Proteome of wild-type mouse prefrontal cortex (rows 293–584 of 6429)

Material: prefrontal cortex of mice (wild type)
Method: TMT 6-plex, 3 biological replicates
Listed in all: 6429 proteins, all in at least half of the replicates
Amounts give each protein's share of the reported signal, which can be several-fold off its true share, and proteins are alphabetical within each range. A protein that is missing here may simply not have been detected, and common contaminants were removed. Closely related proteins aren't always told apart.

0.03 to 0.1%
Gene	Accession
Aak1	Q3UHJ0
Aars1	Q8BGQ7
Abi1	Q8CBW3
Ablim2	Q8BL65
Acsl6	Q91WC3
Actr1b	Q8R5C5
Actr2	P61161
Adap1	E9PY16
Ak1	Q9R0Y5
Akap5	D3YVF0
Akr1a1	Q9JII6
Akr1b1	P45376
Aldh1l1	Q8R0Y6
Aldh5a1	Q8BWF0
Aldh7a1	Q9DBF1
Ank3	G5E8K5
Anks1b	Q8BIZ1
Anp32a	O35381
Anxa5	P48036
Ap1b1	O35643
Ap3b2	Q9JME5
Ap3d1	O54774
Arhgdia	Q99PT1
Arpc1a	Q9R0Q6
Arpc2	Q9CVB6
Asrgl1	Q8C0M9
Atl1	Q8BH66
Atp2b4	Q6Q477
Atp5f1c	Q91VR2
Atp5mg	Q9CPQ8
Atp5pb	Q9CQQ7
Atp6v0d1	P51863
Atp6v1d	P57746
Atp6v1f	Q9D1K2
Atp6v1h	Q8BVE3
Bcan	Q61361
Calb1	P12658
Camk2g	Q923T9
Camkv	Q3UHL1
Canx	P35564
Cap2	Q9CYT6
Cask	O70589
Caskin1	Q6P9K8
Cct2	P80314
Cct3	P80318
Cct6a	P80317
Cct7	P80313
Cct8	P42932
Cdc42	P60766
Cend1	Q9JKC6
Chchd3	Q9CRB9
Ckap5	A2AGT5
Clip1	Q922J3
Clip2	Q9Z0H8
Cmpk1	Q9DBP5
Cndp2	Q9D1A2
Cnrip1	Q5M8N0
Cops4	O88544
Coro1c	Q9WUM4
Cox6b1	P56391
Cplx1	P63040
Cpne6	Q9Z140
Crym	O54983
Ctbp1	O88712
Ctnnb1	Q02248
Cttn	Q60598
Cyfip2	Q5SQX6
Dclk1	Q9JLM8
Dctn2	Q99KJ8
Ddx5	Q61656
Diras1	Q91Z61
Dlg1	Q811D0
Dlg2	Q91XM9
Dlst	Q9D2G2
Dmtn	Q9WV69
Dnaja2	Q9QYJ0
Dnm3	Q8BZ98
Dpp6	Q9Z218
Dpysl4	O35098
Dst	Q91ZU6
Dstn	Q9R0P5
Dync1li1	Q8R1Q8
Eea1	Q8BL66
Eef1b	O70251
Eif3a	P23116
Eif4a2	P10630
Eif5a	P63242
Elob	P62869
Epb41l2	O70318
Eprs1	Q8CGC7
Eps15l1	Q60902
Etfa	Q99LC5
Etfb	Q9DCW4
Ezr	P26040
Fth1	P09528
Gap43	P06837
Gdi1	P50396
Gfap	P03995
Glo1	Q9CPU0
Glrx	Q9QUH0
Gnaq	P21279
Gnb5	P62881
Gng13	Q9JMF3
Gng2	P63213
Gpd1	P13707
Gpd1l	Q3ULJ0
Gphn	Q8BUV3
Gpr158	Q8C419
Grm3	Q9QYS2
H1-0	P10922
H1-4	P43274
Hadha	Q8BMS1
Hint1	P70349
Hnrnpa3	Q8BG05
Hnrnpc	Q9Z204
Hnrnpd	Q60668
Hnrnpl	Q8R081
Hprt1	P00493
Hras	Q61411
Hyou1	Q9JKR6
Icam5	Q60625
Idh1	O88844
Idh2	P54071
Idh3g	P70404
Ina	P46660
Itpr1	P11881
Itsn1	Q9Z0R4
Kif21a	Q9QXL2
Kif2a	P28740
L1cam	P11627
Lasp1	Q61792
Lmna	P48678
Lmnb1	P14733
Lrp1	Q91ZX7
Lrrc7	Q80TE7
Lsamp	Q8BLK3
Madd	Q80U28
Mapre3	Q6PER3
Matr3	Q8K310
Mpp2	Q9WV34
Myo18a	Q9JMH9
Nap1l1	P28656
Napa	Q9DB05
Naxe	Q8K4Z3
Nbea	Q9EPN1
Ncam2	O35136
Ncan	P55066
Ndrg2	Q9QYG0
Ndufa10	Q99LC3
Ndufa13	Q9ERS2
Ndufa8	Q9DCJ5
Ndufa9	Q9DC69
Ndufb10	Q9DCS9
Ndufb4	Q9CQC7
Ndufs3	Q9DCT2
Ndufv1	Q91YT0
Negr1	Q80Z24
Nipsnap1	O55125
Nrcam	Q810U4
Ntm	Q99PJ0
Ogdhl	B2RXT3
Ogt	Q8CGY8
Ola1	Q9CZ30
Opcml	G5E8G3
Otub1	Q7TQI3
P4hb	P09103
Pabpc1	P29341
Pak1	O88643
Palm	Q9Z0P4
Pals2	Q9JLB0
Pc	Q05920
Pdcd6ip	Q9WU78
Pde2a	Q922S4
Pdhx	Q8BKZ9
Pdxk	Q8K183
Pfkl	P12382
Pgm1	Q9D0F9
Phb1	P67778
Phb2	O35129
Phf24	Q80TL4
Phyhip	Q8K0S0
Phyhipl	Q8BGT8
Pip4k2b	Q80XI4
Pip5k1c	O70161
Pitpna	P53810
Pls3	Q99K51
Plxna4	Q80UG2
Ppfia3	P60469
Ppid	Q9CR16
Ppp1ca	P62137
Ppp1r7	Q3UM45
Ppp2r5e	Q61151
Ppp3r1	Q63810
Prkacb	P68181
Prkar2b	P31324
Prkcb	P68404
Prkce	P16054
Prkcg	P63318
Psap	Q61207
Psat1	Q99K85
Psma1	Q9R1P4
Psma6	Q9QUM9
Psmc2	P46471
Psmc3	O88685
Psmc5	P62196
Psmd2	Q8VDM4
Ptk2b	Q9QVP9
Ptprz1	B9EKR1
Purb	O35295
Pygm	Q9WUB3
Qdpr	Q8BVI4
Rab11b/Rab11a	P46638
Rab14	Q91V41
Rab2a	P53994
Rab7a	P51150
Rala	P63321
Rasal1	Q9Z268
Rhoa	Q9QUI0
Rhob	P62746
Rhog	P84096
Rph3a	P47708
Rpl10a	P53026
Rpl13a	P19253
Rpl23a	P62751
Rpl3	P27659
Rpl4	Q9D8E6
Rpl6	P47911
Rpl7	P14148
Rpl7a	P12970
Rplp0	P14869
Rplp2	P99027
Rps19	Q9CZX8
Rps2	P25444
Rps27a	P62983
Rps3	P62908
Rps3a	P97351
Rrbp1	Q99PL5
Rtcb	Q99LF4
Rtn3	Q9ES97
Ryr2	E9Q401
Sars1	P26638
Sbf1	Q6ZPE2
Scamp1	Q8K021
Scrn1	Q9CZC8
Sdhb	Q9CQA3
Sepsecs	Q6P6M7
Septin11	Q8C1B7
Septin2	P42208
Sfpq	Q8VIJ6
Sgip1	Q8VD37
Sh3gl1	Q62419
Sh3glb2	Q8R3V5
Shank1	D3YZU1
Shank2	Q80Z38
Sirpa	P97797
Skp1	Q9WTX5
Slc17a7	Q3TXX4
Slc1a3	P56564
Slc25a11	Q9CR62
Slc3a2	P10852
Slc4a4	O88343
Slc6a1	P31648
Slc8a2	Q8K596
Sncb	Q91ZZ3
Sod1	P08228
Sorbs2	Q3UTJ2
Sptb	P15508
St13	Q99L47
Sv2a	Q9JIS5
Syncrip	Q7TMK9
Syne1	Q6ZWR6
Tcp1	P11983
Thop1	Q8C1A5
Tmod2	Q9JKK7
Tom1l2	Q5SRX1
Tpp2	Q64514
Tpt1	P63028
Tubb4a	Q9D6F9
Txn	P10639
Ube2v1	Q9CZY3
Uqcrfs1	Q9CR68
Usp5	P56399
Usp9x	P70398
Vapa	Q9WV55
Vapb	Q9QY76
Vcl	Q64727
Vim	P20152
Vps35	Q9EQH3
Wasf1	Q8R5H6
Wdr7	Q920I9
Yars1	Q91WQ3
Ywhaq	P68254